# Homo sapiens Charged multivesicular body protein 6 (CHMP6) (entries 1 to 292 of 585)

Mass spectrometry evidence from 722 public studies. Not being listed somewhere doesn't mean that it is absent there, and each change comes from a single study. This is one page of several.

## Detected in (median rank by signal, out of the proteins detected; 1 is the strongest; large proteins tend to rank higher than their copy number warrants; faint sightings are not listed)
high-grade glioma [#550 of 4600 (1 study)]
blood [#560 of 3400 (1 study)]
BLM cells [#1100 of 7700 (1 study)]
perirhinal cortex [#880 of 4900 (1 study)]
red blood cells [#340 of 550 (1 study)]
CA1 region of hippocampus [#1100 of 5300 (1 study)]
skull [#1000 of 4200 (2 studies, 890 to 1100)]
entorhinal cortex [#1100 of 4800 (1 study)]
LPS141 cells [#1300 of 6600 (1 study)]
telencephalic organoids [#1200 of 5900 (1 study)]
substantia nigra [#1100 of 4800 (3 studies, 990 to 1700)]
vertebra bone marrow [#1200 of 5400 (1 study)]
pelvis bone marrow [#1200 of 5500 (1 study)]
brainstem [#1100 of 4000 (1 study)]
vertebra [#1300 of 5700 (1 study)]
SK-MEL-147 cells [#1600 of 8000 (1 study)]
NCI-H1975 cells [#1600 of 7900 (1 study)]
olfactory bulb [#1100 of 3300 (1 study)]
bronchoalveolar lavage fluid [#1300 of 4600 (1 study)]
platelets [#1100 of 3300 (4 studies, 990 to 1500)]
iPSC-derived dopaminergic neurons [#1800 of 8800 (1 study)]
colon goblet cells [#1600 of 6800 (1 study)]
leukemic stem/progenitor cells [#1800 of 7800 (1 study)]
CD4+ CAR-T cells [#1500 of 5100 (1 study)]
cerebellum [#1300 of 3700 (4 studies, 680 to 1500)]
meninges [#1200 of 3100 (1 study)]
kidney [#1600 of 5400 (2 studies, 1500 to 1600)]
urine [#1100 of 2300 (2 studies)]
neural progenitor cells [#2000 of 7300 (3 studies, 1700 to 2200)]
dorsolateral prefrontal cortex [#1200 of 2800 (1 study)]
brain organoids (Homo sapiens with Oropouche virus) [#1700 of 5200 (1 study)]
bone marrow stromal stem cells [#1400 of 3700 (1 study)]
bile duct [#1600 of 4600 (1 study)]
PNT1A cells [#1700 of 5300 (1 study)]
soleus muscle [#1400 of 3600 (1 study)]
microglia [#2100 of 7200 (1 study)]
pelvis [#1800 of 5400 (1 study)]
rectal cancer [#1600 of 4000 (1 study)]
brain [#1700 of 4700 (5 studies, 1100 to 2200)]
A431 cells [#2200 of 7900 (3 studies, 1400 to 3500)]
iPSC-derived midbrain dopaminergic neurons [#2000 of 6800 (2 studies, 1700 to 2400)]
HMC3 cells [#2200 of 8100 (2 studies, 1400 to 3000)]
exocrine pancreas parenchyma [#1200 of 2500 (1 study)]
neurons [#1900 of 5800 (1 study)]
EA.hy926 cells [#2300 of 7900 (2 studies, 2100 to 2400)]
N/TERT-1 keratinocytes [#2100 of 6900 (1 study)]
MAST109 cells [#2400 of 8700 (1 study)]
coronary artery endothelial cells [#1600 of 3900 (2 studies)]
cerebral cortex [#1900 of 5500 (5 studies, 1400 to 3000)]
pancreatic stroma [#1100 of 2000 (1 study)]
jejunal enterocytes [#2000 of 6200 (1 study)]
monocytes [#1400 of 3000 (3 studies, 870 to 1800)]
iPSC-derived cortical neurons [#1900 of 5500 (2 studies, 1500 to 2300)]
double-positive cells [#2000 of 5800 (1 study)]
HEK293 Flp-In cells [#2400 of 8400 (1 study)]
occipital artery [#1700 of 4200 (1 study)]
skull bone marrow [#1700 of 4300 (1 study)]
mobilized peripheral blood CD34+ cells [#2400 of 8300 (1 study)]
temporal cortex [#1800 of 4800 (2 studies, 1600 to 2000)]
skeletal muscle [#1700 of 4200 (5 studies, 1200 to 2900)]
valve interstitial cells [#2300 of 7600 (1 study)]
MV4-11 cells [#2000 of 6000 (5 studies, 1600 to 3800)]
parietal cortex [#1600 of 3700 (1 study)]
prefrontal cortex [#2500 of 8500 (1 study)]
synovial fibroblasts [#1800 of 4100 (2 studies, 820 to 2700)]
EBC-1 cells [#2300 of 7100 (1 study)]
frontal lobe [#1500 of 2900 (1 study)]
OMM2.3 cells [#1600 of 3300 (1 study)]
HMy2.C1R cells [#2400 of 7700 (1 study)]
A375R cells [#2100 of 5600 (1 study)]
adipose tissue mast cells [#1500 of 3000 (1 study)]
ABC-1 cells [#1600 of 3300 (1 study)]
temporal lobe [#1700 of 3800 (1 study)]
internal thoracic artery endothelial cells [#1500 of 3000 (1 study)]
adrenal gland [#2200 of 6300 (3 studies, 2000 to 3700)]
glioblastoma cells [#2300 of 6800 (4 studies, 1600 to 3600)]
LX-2 cells [#2400 of 7300 (2 studies, 1900 to 2900)]
stem cell-derived islets [#1900 of 4700 (1 study)]
iPSC-derived macrophages [#2100 of 5300 (3 studies, 1900 to 2300)]
Hs 578T cells [#2200 of 5800 (1 study)]
jejunal enteroids [#2300 of 6700 (1 study)]
Mast97 cells [#2700 of 8700 (1 study)]
bone marrow [#1800 of 3800 (2 studies, 1100 to 2400)]
skin mast cells [#1600 of 2900 (1 study)]
SCC61 cells [#1700 of 3300 (1 study)]
KCNR cells [#2700 of 8700 (1 study)]
blood platelets [#1500 of 2600 (4 studies, 850 to 2500)]
DAOY cells [#2500 of 7000 (1 study)]
cardiac endothelial cells [#2700 of 8400 (1 study)]
frontal cortex [#1900 of 3900 (4 studies, 1500 to 2100)]
skin fibroblasts [#2000 of 4400 (7 studies, 1300 to 3300)]
colorectal tumor [#3000 of 10000 (1 study)]
astrocytes [#2100 of 4800 (2 studies, 1600 to 2500)]
intermediate monocytes [#1900 of 4100 (1 study)]
sperm [#2100 of 5000 (5 studies, 1400 to 4200)]
blood neutrophils [#1900 of 4000 (7 studies, 1300 to 2300)]
T-REx-293 cells [#2800 of 8900 (1 study)]
stratum corneum [#1800 of 3500 (1 study)]
astrocytes (Homo sapiens with Human immunodeficiency virus 1 with Severe acute respiratory syndrome coronavirus 2) [#2200 of 5600 (1 study)]
liver endothelial cells [#2800 of 8400 (1 study)]
HFE145 cells [#1500 of 2400 (1 study)]
CD4+ T cells [#2700 of 7700 (2 studies, 2000 to 3400)]
jejunal mucosa [#2500 of 6400 (1 study)]
lung endothelial cells [#2900 of 8500 (1 study)]
kidney endothelial cells [#2900 of 8500 (1 study)]
MD55A3 cells [#2700 of 7700 (1 study)]
hTERT RPE-1 cells [#2700 of 7100 (3 studies, 2600 to 4200)]
glioblastoma primary cells [#1800 of 3200 (1 study)]
KG-1 cells [#2400 of 6000 (1 study)]
A549 cells (Homo sapiens with Influenza A virus) [#2600 of 7100 (4 studies, 1800 to 3000)]
CD8+ CAR-T cells [#2500 of 6400 (1 study)]
amniotic fluid cells [#1600 of 2700 (1 study)]
MDA-MB-468 cells [#3300 of 11000 (1 study)]
temporal artery [#2100 of 4200 (1 study)]
brain endothelial cells [#2900 of 8500 (1 study)]
fibroblasts (Homo sapiens with Human betaherpesvirus 5) [#2600 of 6900 (1 study)]
pancreatic stellate cells [#2100 of 4200 (1 study)]
endothelial colony forming cells [#2900 of 8300 (1 study)]
neutrophils [#1800 of 3000 (4 studies, 1300 to 2500)]
skeletal muscle myotubes [#1800 of 3300 (1 study)]
craniopharyngioma [#2300 of 5300 (1 study)]
JSQ-3 cells [#1800 of 3300 (1 study)]
urinary bladder [#2200 of 4600 (1 study)]
cerebral organoids [#2700 of 6800 (5 studies, 1900 to 3100)]
astrocytes (Homo sapiens with Severe acute respiratory syndrome coronavirus 2) [#2400 of 5600 (1 study)]
melanoma tumor [#1700 of 2700 (1 study)]
HepG2 cells [#2700 of 7200 (15 studies, middle half 2500 to 3200)]
MEG-01 cells [#2800 of 7300 (2 studies, 2700 to 2800)]
thoracic aorta [#2700 of 6800 (1 study)]
placental villi [#1800 of 3200 (1 study)]
AML cells [#2500 of 6000 (3 studies, 1600 to 2800)]
LS180 cells [#3400 of 11000 (1 study)]
interventricular septum [#2400 of 5400 (1 study)]
cortical organoids [#2300 of 4900 (4 studies, 1900 to 2800)]
PANC-1 cells [#2900 of 7800 (3 studies, 2600 to 3800)]
skin organoid epidermis [#2800 of 7100 (1 study)]
BEAS-2B cells [#1700 of 2600 (1 study)]
ME-1 cells [#2500 of 5800 (1 study)]
medulla oblongata [#1800 of 2900 (1 study)]
monocyte-derived macrophages [#2500 of 5800 (5 studies, 1600 to 3000)]
blood outgrowth endothelial cells [#3000 of 8300 (1 study)]
placental villi (Homo sapiens with Zika virus) [#1900 of 3200 (1 study)]
proximal tubular epithelial cells [#2700 of 6400 (1 study)]
colon organoids [#2900 of 7500 (1 study)]
aortic endothelial cells [#2700 of 6100 (2 studies, 2300 to 3000)]
bone marrow mesenchymal stem cells [#2100 of 4000 (1 study)]
stem cell-derived cardiomyocyte aggregates [#2100 of 4000 (1 study)]
articular chondrocytes [#2900 of 7200 (1 study)]
ERα-CALUX cells [#2300 of 4700 (1 study)]
T cells [#2200 of 4200 (6 studies, 1700 to 2500)]
HGEK-16 gingival keratinocytes (Homo sapiens with Aggregatibacter aphrophilus with Aggregatibacter actinomycetemcomitans) [#2000 of 3300 (1 study)]
exocrine pancreas [#2600 of 5800 (2 studies, 2300 to 2900)]
THP-1 macrophages [#2500 of 5500 (5 studies, 1500 to 3300)]
LGG275 astrocytoma cells [#2500 of 5300 (1 study)]
liver spheroids [#2600 of 5900 (1 study)]
pancreas [#2700 of 6300 (2 studies, 2100 to 3400)]
Mono-Mac-6 cells [#2700 of 6000 (1 study)]
SK-OV-3 cells [#2300 of 4400 (2 studies, 2100 to 2500)]
low-density neutrophils [#2000 of 3200 (1 study)]
bone marrow mesenchymal stromal cells [#2400 of 4800 (2 studies, 2200 to 2700)]
gingival fibroblasts (Homo sapiens with Human alphaherpesvirus 1) [#2500 of 5200 (1 study)]
SH-SY5Y cells [#3100 of 8000 (10 studies, middle half 2700 to 3600)]
neural stem cells [#3200 of 8400 (2 studies, 2500 to 3900)]
pancreatic islets [#2700 of 5800 (2 studies, 2500 to 2800)]
HaCaT cells [#3300 of 9000 (2 studies, 2500 to 4200)]
fibroblasts [#2900 of 6800 (5 studies, 1300 to 3800)]
fibroblastic foci [#1800 of 2700 (1 study)]
NB1 cells [#3200 of 8300 (2 studies, 2400 to 4000)]
lung [#3000 of 7300 (4 studies, 2100 to 4100)]
glioma stem cells [#3300 of 8500 (2 studies, 2800 to 3800)]
dermal fibroblasts [#2700 of 5800 (7 studies, 1500 to 3700)]
HT-1080 cells [#2900 of 6600 (4 studies, 1600 to 4500)]
iPSC-derived neurons [#3100 of 7500 (4 studies, 2300 to 3900)]
retinal pigment epithelium [#3000 of 7100 (1 study)]
U-87 MG cells [#3200 of 7900 (2 studies, 2800 to 3600)]
liver sinusoidal endothelial cells [#3000 of 6800 (1 study)]
AML blasts [#2700 of 5800 (2 studies, 2400 to 3100)]
colon submucosa/wall [#2000 of 3000 (1 study)]
ARPE-19 cells [#2900 of 6600 (2 studies, 2600 to 3200)]
hippocampus [#2500 of 4800 (3 studies, 1700 to 3100)]
KGN cells [#2400 of 4600 (2 studies, 2200 to 2600)]
HGEK-16 gingival keratinocytes [#2000 of 3100 (1 study)]
low-grade serous ovarian carcinoma cell lines [#2700 of 5500 (1 study)]
bone marrow mesenchymal progenitor cells [#2100 of 3500 (1 study)]
U2OS cells [#2900 of 6500 (12 studies, middle half 2100 to 3900)]
transplanted colon organoids [#2500 of 4700 (1 study)]
T47D cells [#3000 of 6900 (1 study)]
hepatocytes [#2500 of 4800 (4 studies, 2100 to 2800)]
coronary artery smooth muscle cells [#2300 of 3800 (1 study)]
primary hepatocytes [#2700 of 5400 (2 studies, 2600 to 2700)]
iPSC-derived astrocytes (Homo sapiens with JC polyomavirus) [#3200 of 7600 (1 study)]
myotubes [#2500 of 4800 (1 study)]
kidney cortex [#2900 of 6200 (1 study)]
monocyte-derived mature dendritic cells (Homo sapiens with Human alphaherpesvirus 1) [#2300 of 3900 (1 study)]
myocardium [#2000 of 2800 (1 study)]
peripheral blood mononuclear cells [#2900 of 6100 (4 studies, 1900 to 3100)]
SQ20B cells [#2100 of 3200 (1 study)]
kidney organoids [#2200 of 3500 (1 study)]
U251 cells [#2700 of 5400 (3 studies, 2400 to 3200)]
ovary [#2200 of 3600 (2 studies, 1600 to 2900)]
A549 cells [#3200 of 7300 (17 studies, middle half 2400 to 3600)]
PEO1 cells [#2900 of 6300 (1 study)]
EOL-1 cells [#2800 of 5900 (1 study)]
OECM-1 cells [#3000 of 6700 (1 study)]
keratinocytes [#2400 of 4300 (3 studies, 1900 to 3400)]
premotor cortex [#2300 of 3700 (1 study)]
mitral valve [#2000 of 3000 (1 study)]
SK-MEL-28 cells [#3900 of 11000 (1 study)]
MUTZ-3 cells [#2400 of 4200 (1 study)]
HT-29 cells [#3400 of 8300 (4 studies, 1200 to 5000)]
macrophages [#2300 of 3600 (2 studies, 2000 to 2600)]
OMM2.5 cells [#2200 of 3400 (1 study)]
mature monocyte-derived dendritic cells (Homo sapiens with human herpesvirus 2) [#2300 of 3800 (1 study)]
olfactory mucosa [#2200 of 3300 (1 study)]
3D bone model [#2200 of 3300 (1 study)]
BT-20 cells [#3400 of 8100 (1 study)]
PL-21 cells [#2900 of 5700 (1 study)]
THP-1 cells [#2900 of 6100 (10 studies, middle half 2700 to 3200)]
Jurkat cells [#3300 of 7500 (9 studies, middle half 2600 to 3900)]
HGEK-16 gingival keratinocytes (Homo sapiens with Aggregatibacter aphrophilus) [#2200 of 3300 (1 study)]
midbrain organoids [#2500 of 4400 (2 studies, 1700 to 3400)]
middle temporal gyrus [#2200 of 3200 (1 study)]
lymphoma cell lines [#3600 of 9100 (1 study)]
SK-N-BE(2) cells [#3100 of 6600 (2 studies, 2600 to 3500)]
hippocampal graft (Homo sapiens with Mus musculus) [#3300 of 7600 (1 study)]
THP-1 cells (Homo sapiens with Mycobacterium marinum) [#2100 of 3100 (1 study)]
white matter [#2300 of 3600 (3 studies, 1200 to 2400)]
myoblasts [#2200 of 3400 (1 study)]
femoral artery [#2300 of 3600 (1 study)]
colon [#2500 of 4400 (3 studies, 1200 to 3900)]
293T cells [#3300 of 7600 (1 study)]
MM6 cells [#3000 of 5900 (1 study)]
monocyte-derived mature dendritic cells (Homo sapiens with Human alphaherpesvirus 2) [#2400 of 3900 (1 study)]
sensorimotor cortex [#2200 of 3200 (1 study)]
A549-hACE2 cells (Homo sapiens with Severe acute respiratory syndrome coronavirus 2) [#3200 of 6700 (1 study)]
pericytes (Homo sapiens with Severe acute respiratory syndrome coronavirus 2) [#3100 of 6500 (1 study)]
colorectal adenoma [#3100 of 6300 (2 studies, 3000 to 3100)]
KG-1a cells [#3000 of 6000 (1 study)]
brain microvascular endothelial cells [#2800 of 5100 (4 studies, 1600 to 3200)]
293T cells (Homo sapiens with Severe acute respiratory syndrome coronavirus 2) [#3400 of 7600 (1 study)]
A549-hACE2 cells [#3200 of 6700 (1 study)]
mature monocyte-derived dendritic cells [#2400 of 3800 (1 study)]
MOLT-4 cells [#3000 of 6100 (1 study)]
pancreatic duct-like organoids [#2400 of 3900 (1 study)]
left ventricle [#2900 of 5600 (4 studies, 1900 to 3800)]
monocyte-derived mature dendritic cells [#2400 of 3900 (1 study)]
AC16 cells [#3100 of 6500 (2 studies, 2500 to 3800)]
liver [#2700 of 4900 (13 studies, middle half 2300 to 3000)]
lung tumor [#3200 of 6600 (3 studies, 2800 to 3700)]
ovarian tumor [#3400 of 7300 (3 studies, 2800 to 4200)]
HGEK-16 gingival keratinocytes (Homo sapiens with Aggregatibacter actinomycetemcomitans) [#2300 of 3300 (1 study)]
TT cells [#3500 of 8100 (1 study)]
SaOS-2 cells [#3300 of 7000 (1 study)]
MCF-7 cells [#3300 of 7200 (13 studies, middle half 3000 to 3900)]
teratoma [#2300 of 3400 (1 study)]
lung microvascular endothelial cells [#2700 of 4600 (1 study)]
RERF-LC-KJ cells [#2300 of 3300 (1 study)]
cholangiocytes [#3400 of 7500 (1 study)]
Huh7 cells [#3400 of 7400 (9 studies, middle half 2700 to 3800)]
pericytes (Homo sapiens with Human immunodeficiency virus 1 with Severe acute respiratory syndrome coronavirus 2) [#3200 of 6500 (1 study)]
aortic valve [#2500 of 3800 (1 study)]
pancreatic cancer cells [#3100 of 5900 (2 studies, 2600 to 3500)]
451Lu cells [#2500 of 4000 (1 study)]
IMR-90 cells [#3400 of 7500 (1 study)]
iPSC-derived neuronal cells [#3500 of 7600 (1 study)]
T24 cells [#3500 of 7700 (2 studies, 3400 to 3600)]
mature monocyte-derived dendritic cells (Homo sapiens with human herpesvirus 1) [#2500 of 3800 (1 study)]
iPSC-derived cardioids [#2700 of 4600 (1 study)]
peripheral blood leukemia cells [#3000 of 5600 (3 studies, 3000 to 3600)]
K562 cells [#3400 of 6900 (12 studies, middle half 2900 to 4100)]
iPSC-derived neural cells [#3700 of 8300 (1 study)]
right atrium [#2900 of 5200 (2 studies, 2600 to 3300)]
H1299 cells [#3500 of 7500 (2 studies, 2400 to 4600)]
Kasumi-1 cells [#2900 of 5200 (2 studies, 2300 to 3600)]
cardiac fibroblasts [#2600 of 3900 (1 study)]
MDA-MB-231 cells [#3000 of 5300 (18 studies, middle half 2500 to 3300)]
A549 cells (Homo sapiens with Simian adenovirus Y25 with Severe acute respiratory syndrome coronavirus 2) [#3300 of 6400 (1 study)]
CuFi-5 cells [#2500 of 3700 (1 study)]
H441 cells [#3600 of 7700 (2 studies, 3500 to 3700)]
A549 cells (Homo sapiens with Influenza B virus) [#3000 of 5300 (1 study)]
MCF10A cells [#3500 of 7300 (4 studies, 2600 to 4700)]
1321N1 cells [#4300 of 11000 (1 study)]
GAMG cells [#3500 of 7000 (2 studies, 3400 to 3500)]
endometrium [#2600 of 4000 (1 study)]
OCI-AML3 cells [#3000 of 5200 (2 studies, 2500 to 3500)]
NB4 cells [#2900 of 4900 (2 studies, 2400 to 3400)]
H460 cells [#3400 of 6500 (1 study)]
granulosa cells [#2800 of 4600 (1 study)]
kidney tubular epithelial cells [#4000 of 9200 (1 study)]
WM239A cells [#3500 of 7200 (1 study)]
iPSC-derived cardiomyocytes [#3300 of 6200 (5 studies, 1800 to 3900)]
HD-MB03 cells [#2800 of 4300 (2 studies, 2000 to 3500)]